## Proteins in the membrane-depleted homogenate of cultured neonatal mouse ventricular cardiomyocytes [1-212 of 2128]

Ventricular cardiomyocytes were isolated from newborn CD1 mouse pups and cultured. Cationic silica beads were then bound to the cell surface to capture the plasma membrane. After harvesting, a low-speed spin pelleted the bead-coated membranes, and the supernatant was kept as a membrane-depleted homogenate. This supernatant was analysed by multidimensional shotgun proteomics and serves as the reference against which membrane enrichment was judged.

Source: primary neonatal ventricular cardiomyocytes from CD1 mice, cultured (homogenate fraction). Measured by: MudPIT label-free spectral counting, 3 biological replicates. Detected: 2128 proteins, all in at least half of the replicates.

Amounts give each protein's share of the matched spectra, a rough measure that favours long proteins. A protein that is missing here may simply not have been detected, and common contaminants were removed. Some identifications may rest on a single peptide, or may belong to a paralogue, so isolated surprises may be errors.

Glyceraldehyde-3-phosphate dehydrogenase (Gapdh) [P16858]: 3.2%; Tubulin alpha-1A chain (Tuba1a) [P68369]: 2.5%; Tubulin alpha-1C chain (Tuba1c) [P68373]: 2.4%; Tubulin alpha-4A chain (Tuba4a) [P68368]: 2.4%; Actin, aortic smooth muscle (Acta2) [P62737]: 2%; Myoglobin (Mb) [P04247]: 1.8%; Actin, alpha skeletal muscle (Acta1) [P68134]: 1.8%; Alpha-enolase (Eno1) [P17182]: 1.5%; Phosphoglycerate kinase 1 (Pgk1) [P09411]: 1.4%; Beta-enolase (Eno3) [P21550]: 1.4%; Actin, cytoplasmic 2 (Actg1) [P63260]: 1.4%; Actin, cytoplasmic 1 (Actb) [P60710]: 1.4%.
Pyruvate kinase PKM (Pkm) [P52480]: 1.3%; Triosephosphate isomerase (Tpi1) [P17751]: 1.1%; Gamma-enolase (Eno2) [P17183]: 1.1%; Tubulin beta-5 chain (Tubb5) [P99024]: 1.1%; Glucose-6-phosphate isomerase (Gpi) [P06745]: 1%; L-lactate dehydrogenase A chain (Ldha) [P06151]: 1%; Tubulin beta-4B chain (Tubb4b) [P68372]: 0.94%; Elongation factor 2 (Eef2) [P58252]: 0.93%; Tubulin beta-2A chain (Tubb2a) [Q7TMM9]: 0.86%; Tubulin beta-2B chain (Tubb2b) [Q9CWF2]: 0.86%; Tubulin beta-4A chain (Tubb4a) [Q9D6F9]: 0.86%; Fatty acid-binding protein, heart (Fabp3) [P11404]: 0.86%.
Protein-glutamine gamma-glutamyltransferase 2 (Tgm2) [P21981]: 0.83%; Glycogen phosphorylase, muscle form (Pygm) [Q9WUB3]: 0.81%; Elongation factor 1-alpha 1 (Eef1a1) [P10126]: 0.76%; Fructose-bisphosphate aldolase A (Aldoa) [P05064]: 0.76%; Heat shock cognate 71 kDa protein (Hspa8) [P63017]: 0.7%; L-lactate dehydrogenase B chain (Ldhb) [P16125]: 0.65%; Glycogen phosphorylase, brain form (Pygb) [Q8CI94]: 0.64%; Galectin-1 (Lgals1) [P16045]: 0.59%; Tubulin beta-3 chain (Tubb3) [Q9ERD7]: 0.54%; Alpha-actinin-1 (Actn1) [Q7TPR4]: 0.52%; Elongation factor 1-alpha 2 (Eef1a2) [P62631]: 0.52%; Ubiquitin-like modifier-activating enzyme 1 (Uba1) [Q02053]: 0.51%.
Heat shock protein HSP 90-beta (Hsp90ab1) [P11499]: 0.49%; Alpha-actinin-4 (Actn4) [P57780]: 0.48%; Profilin-1 (Pfn1) [P62962]: 0.45%; Macrophage migration inhibitory factor (Mif) [P34884]: 0.45%; Annexin A5 (Anxa5) [P48036]: 0.44%; Alpha-crystallin B chain (Cryab) [P23927]: 0.4%; Rab GDP dissociation inhibitor beta (Gdi2) [Q61598]: 0.4%; Elongation factor 1-gamma (Eef1g) [Q9D8N0]: 0.37%; Heat shock protein HSP 90-alpha (Hsp90aa1) [P07901]: 0.37%; S-formylglutathione hydrolase (Esd) [Q9R0P3]: 0.37%; Phosphoglycerate mutase 1 (Pgam1) [Q9DBJ1]: 0.36%; Nucleoside diphosphate kinase B (Nme2) [Q01768]: 0.36%.
Tubulin beta-6 chain (Tubb6) [Q922F4]: 0.35%; Malate dehydrogenase, cytoplasmic (Mdh1) [P14152]: 0.35%; Protein S100-A11 (S100a11) [P50543]: 0.35%; Phosphoglycerate mutase 2 (Pgam2) [O70250]: 0.33%; Clathrin heavy chain 1 (Cltc) [Q68FD5]: 0.33%; Vinculin (Vcl) [Q64727]: 0.33%; Adenylate kinase isoenzyme 1 (Ak1) [Q9R0Y5]: 0.32%; Aspartate aminotransferase, cytoplasmic (Got1) [P05201]: 0.32%; Glutathione S-transferase omega-1 (Gsto1) [O09131]: 0.31%; Transitional endoplasmic reticulum ATPase (Vcp) [Q01853]: 0.31%; Transgelin (Tagln) [P37804]: 0.31%; Cofilin-1 (Cfl1) [P18760]: 0.29%.
Rab GDP dissociation inhibitor alpha (Gdi1) [P50396]: 0.29%; Filamin-C (Flnc) [Q8VHX6]: 0.29%; Filamin-A (Flna) [Q8BTM8]: 0.28%; Annexin A6 (Anxa6) [P14824]: 0.27%; Cytoplasmic dynein 1 heavy chain 1 (Dync1h1) [Q9JHU4]: 0.27%; ADP/ATP translocase 1 (Slc25a4) [P48962]: 0.27%; ATP synthase F(1) complex catalytic subunit beta, mitochondrial (Atp5f1b) [P56480]: 0.27%; Phosphoglycerate kinase 2 (Pgk2) [P09041]: 0.26%; Dihydropyrimidinase-related protein 3 (Dpysl3) [Q62188]: 0.26%; ATP-dependent 6-phosphofructokinase, platelet type (Pfkp) [Q9WUA3]: 0.26%; Moesin (Msn) [P26041]: 0.26%; ADP/ATP translocase 2 (Slc25a5) [P51881]: 0.26%.
14-3-3 protein epsilon (Ywhae) [P62259]: 0.26%; Myosin-6 (Myh6) [Q02566]: 0.25%; Peptidyl-prolyl cis-trans isomerase A (Ppia) [P17742]: 0.25%; Beta-actin-like protein 2 (Actbl2) [Q8BFZ3]: 0.25%; Creatine kinase B-type (Ckb) [Q04447]: 0.24%; Protein S100-A6 (S100a6) [P14069]: 0.24%; Vimentin (Vim) [P20152]: 0.23%; Cell division control protein 42 homolog (Cdc42) [P60766]: 0.23%; Myosin-7 (Myh7) [Q91Z83]: 0.21%; Filamin-B (Flnb) [Q80X90]: 0.21%; 6-phosphogluconolactonase (Pgls) [Q9CQ60]: 0.21%; Troponin T, cardiac muscle (Tnnt2) [P50752]: 0.21%.
Dihydropyrimidinase-related protein 2 (Dpysl2) [O08553]: 0.2%; Tropomyosin alpha-1 chain (Tpm1) [P58771]: 0.2%; Serpin H1 (Serpinh1) [P19324]: 0.2%; Alpha-actinin-2 (Actn2) [Q9JI91]: 0.2%; Glutathione S-transferase P 1 (Gstp1) [P19157]: 0.19%; Talin-1 (Tln1) [P26039]: 0.19%; 14-3-3 protein zeta/delta (Ywhaz) [P63101]: 0.18%; Transgelin-2 (Tagln2) [Q9WVA4]: 0.18%; T-complex protein 1 subunit epsilon (Cct5) [P80316]: 0.18%; Sarcoplasmic/endoplasmic reticulum calcium ATPase 2 (Atp2a2) [O55143]: 0.18%; Heat shock protein beta-1 (Hspb1) [P14602]: 0.17%; Glycine--tRNA ligase (Gars1) [Q9CZD3]: 0.17%.
Endoplasmic reticulum chaperone BiP (Hspa5) [P20029]: 0.17%; Glycogen phosphorylase, liver form (Pygl) [Q9ET01]: 0.17%; Eukaryotic initiation factor 4A-I (Eif4a1) [P60843]: 0.17%; EH domain-containing protein 4 (Ehd4) [Q9EQP2]: 0.16%; Phosphoglucomutase-1 (Pgm1) [Q9D0F9]: 0.16%; Ubiquitin-like modifier-activating enzyme 1 Y (Uba1y) [P31254]: 0.16%; Lactoylglutathione lyase (Glo1) [Q9CPU0]: 0.15%; Peroxiredoxin-2 (Prdx2) [Q61171]: 0.15%; Troponin I, cardiac muscle (Tnni3) [P48787]: 0.15%; T-complex protein 1 subunit beta (Cct2) [P80314]: 0.15%; WD repeat-containing protein 1 (Wdr1) [O88342]: 0.14%; Annexin A1 (Anxa1) [P10107]: 0.14%.
Creatine kinase M-type (Ckm) [P07310]: 0.14%; Serine/threonine-protein phosphatase 2A 65 kDa regulatory subunit A alpha isoform (Ppp2r1a) [Q76MZ3]: 0.14%; Troponin C, slow skeletal and cardiac muscles (Tnnc1) [P19123]: 0.14%; Prostaglandin E synthase 3 (Ptges3) [Q9R0Q7]: 0.14%; Myosin-9 (Myh9) [Q8VDD5]: 0.14%; Small ribosomal subunit protein RACK1 (Rack1) [P68040]: 0.14%; T-complex protein 1 subunit gamma (Cct3) [P80318]: 0.13%; Annexin A3 (Anxa3) [O35639]: 0.13%; Heat shock 70 kDa protein 1A (Hspa1a) [Q61696]: 0.13%; Annexin A2 (Anxa2) [P07356]: 0.13%; Thioredoxin (Txn) [P10639]: 0.13%; Major vault protein (Mvp) [Q9EQK5]: 0.13%.
Superoxide dismutase [Cu-Zn] (Sod1) [P08228]: 0.12%; Leukocyte elastase inhibitor A (Serpinb1a) [Q9D154]: 0.12%; Phosphatidylethanolamine-binding protein 1 (Pebp1) [P70296]: 0.12%; Eukaryotic translation initiation factor 5A-1 (Eif5a) [P63242]: 0.12%; 26S proteasome non-ATPase regulatory subunit 2 (Psmd2) [Q8VDM4]: 0.12%; Large ribosomal subunit protein uL4 (Rpl4) [Q9D8E6]: 0.12%; Small ribosomal subunit protein uS2 (Rpsa) [P14206]: 0.12%; Protein disulfide-isomerase A3 (Pdia3) [P27773]: 0.12%; Peroxiredoxin-6 (Prdx6) [O08709]: 0.12%; 14-3-3 protein beta/alpha (Ywhab) [Q9CQV8]: 0.11%; Malate dehydrogenase, mitochondrial (Mdh2) [P08249]: 0.11%; Gelsolin (Gsn) [P13020]: 0.11%.
Hexokinase-1 (Hk1) [P17710]: 0.11%; Fatty acid synthase (Fasn) [P19096]: 0.11%; Destrin (Dstn) [Q9R0P5]: 0.11%; Adenylyl cyclase-associated protein 1 (Cap1) [P40124]: 0.1%; Prolyl endopeptidase (Prep) [Q9QUR6]: 0.1%; Radixin (Rdx) [P26043]: 0.1%; Bifunctional glutamate/proline--tRNA ligase (Eprs1) [Q8CGC7]: 0.1%; Protein NDRG2 (Ndrg2) [Q9QYG0]: 0.1%; 14-3-3 protein theta (Ywhaq) [P68254]: 0.1%; Eukaryotic initiation factor 4A-II (Eif4a2) [P10630]: 0.1%; 14-3-3 protein gamma (Ywhag) [P61982]: 0.1%; Peroxiredoxin-1 (Prdx1) [P35700]: 0.1%.
Heat shock protein beta-6 (Hspb6) [Q5EBG6]: 0.1%; Nascent polypeptide-associated complex subunit alpha, muscle-specific form (Naca) [P70670]: 0.1%; Cofilin-2 (Cfl2) [P45591]: 0.1%; Ribonuclease inhibitor (Rnh1) [Q91VI7]: 0.1%; Protein disulfide-isomerase (P4hb) [P09103]: 0.1%; Myosin-binding protein C, cardiac-type (Mybpc3) [O70468]: 0.1%; LIM domain-binding protein 3 (Ldb3) [Q9JKS4]: 0.099%; Heat shock 70 kDa protein 4 (Hspa4) [Q61316]: 0.099%; Serpin B6 (Serpinb6) [Q60854]: 0.099%; Importin-5 (Ipo5) [Q8BKC5]: 0.099%; Tripartite motif-containing protein 72 (Trim72) [Q1XH17]: 0.097%; Importin subunit beta-1 (Kpnb1) [P70168]: 0.096%.
Cysteine and glycine-rich protein 3 (Csrp3) [P50462]: 0.095%; ATP-dependent 6-phosphofructokinase, liver type (Pfkl) [P12382]: 0.094%; Ezrin (Ezr) [P26040]: 0.093%; ATP-dependent 6-phosphofructokinase, muscle type (Pfkm) [P47857]: 0.093%; Peroxiredoxin-5, mitochondrial (Prdx5) [P99029]: 0.093%; T-complex protein 1 subunit alpha (Tcp1) [P11983]: 0.092%; Cullin-associated NEDD8-dissociated protein 1 (Cand1) [Q6ZQ38]: 0.091%; Adenylosuccinate synthetase isozyme 1 (Adss1) [P28650]: 0.09%; Small ribosomal subunit protein uS3 (Rps3) [P62908]: 0.089%; Endoplasmin (Hsp90b1) [P08113]: 0.089%; Unconventional myosin-Ic (Myo1c) [Q9WTI7]: 0.089%; UTP--glucose-1-phosphate uridylyltransferase (Ugp2) [Q91ZJ5]: 0.089%.
Tropomyosin alpha-4 chain (Tpm4) [Q6IRU2]: 0.089%; Stress-induced-phosphoprotein 1 (Stip1) [Q60864]: 0.088%; Rho GDP-dissociation inhibitor 1 (Arhgdia) [Q99PT1]: 0.088%; Small ribosomal subunit protein eS7 (Rps7) [P62082]: 0.088%; Myosin light chain 3 (Myl3) [P09542]: 0.088%; Small ribosomal subunit protein uS7 (Rps5) [P97461]: 0.087%; Arginine--tRNA ligase, cytoplasmic (Rars1) [Q9D0I9]: 0.086%; Protein transport protein Sec23A (Sec23a) [Q01405]: 0.085%; Retinol-binding protein 1 (Rbp1) [Q00915]: 0.084%; Spectrin alpha chain, non-erythrocytic 1 (Sptan1) [P16546]: 0.084%; Four and a half LIM domains protein 1 (Fhl1) [P97447]: 0.083%; Puromycin-sensitive aminopeptidase (Npepps) [Q11011]: 0.083%.
T-complex protein 1 subunit delta (Cct4) [P80315]: 0.081%; Ras GTPase-activating-like protein IQGAP1 (Iqgap1) [Q9JKF1]: 0.08%; Small ribosomal subunit protein uS5 (Rps2) [P25444]: 0.08%; T-complex protein 1 subunit eta (Cct7) [P80313]: 0.078%; T-complex protein 1 subunit zeta (Cct6a) [P80317]: 0.078%; Aconitate hydratase, mitochondrial (Aco2) [Q99KI0]: 0.077%; Large ribosomal subunit protein uL18 (Rpl5) [P47962]: 0.077%; Microtubule-associated protein 4 (Map4) [P27546]: 0.076%; T-complex protein 1 subunit theta (Cct8) [P42932]: 0.076%; Protein transport protein Sec31A (Sec31a) [Q3UPL0]: 0.075%; Vacuolar protein sorting-associated protein 35 (Vps35) [Q9EQH3]: 0.075%; 6-phosphogluconate dehydrogenase, decarboxylating (Pgd) [Q9DCD0]: 0.075%.
Heat shock-related 70 kDa protein 2 (Hspa2) [P17156]: 0.075%; Actin-related protein 3 (Actr3) [Q99JY9]: 0.074%; Nucleoside diphosphate kinase A (Nme1) [P15532]: 0.074%; Dynamin-1-like protein (Dnm1l) [Q8K1M6]: 0.074%; 26S proteasome non-ATPase regulatory subunit 1 (Psmd1) [Q3TXS7]: 0.074%; Large ribosomal subunit protein uL10 (Rplp0) [P14869]: 0.073%; Aldehyde dehydrogenase 1A1 (Aldh1a1) [P24549]: 0.073%; Myosin regulatory light chain 2, ventricular/cardiac muscle isoform (Myl2) [P51667]: 0.073%; Bifunctional purine biosynthesis protein ATIC (Atic) [Q9CWJ9]: 0.073%; Serine/threonine-protein phosphatase PP1-beta catalytic subunit (Ppp1cb) [P62141]: 0.073%; PALM2-AKAP2 fusion protein (Pakap) [O54931]: 0.072%; Tubulin alpha chain-like 3 (Tubal3) [Q3UX10]: 0.072%.
ATP synthase F(1) complex subunit alpha, mitochondrial (Atp5f1a) [Q03265]: 0.072%; Glutathione S-transferase Mu 1 (Gstm1) [P10649]: 0.071%; Cysteine and glycine-rich protein 1 (Csrp1) [P97315]: 0.071%; Calpain-2 catalytic subunit (Capn2) [O08529]: 0.07%; Transaldolase (Taldo1) [Q93092]: 0.07%; V-type proton ATPase subunit B, brain isoform (Atp6v1b2) [P62814]: 0.07%; Transketolase (Tkt) [P40142]: 0.07%; Rho-related GTP-binding protein RhoC (Rhoc) [Q62159]: 0.07%.

Glycolytic enzymes (Gapdh, enolases, Pgk1, Pkm, Tpi1, Ldha), tubulins, actins, myoglobin and heart fatty acid-binding protein dominate, as expected of a soluble, cytosol-rich fraction. Sarcomeric myosin heavy chains do not rank near the top, probably because myofibrils sediment with the low-speed pellet. Abundance here comes from spectral counts, so large proteins are favoured.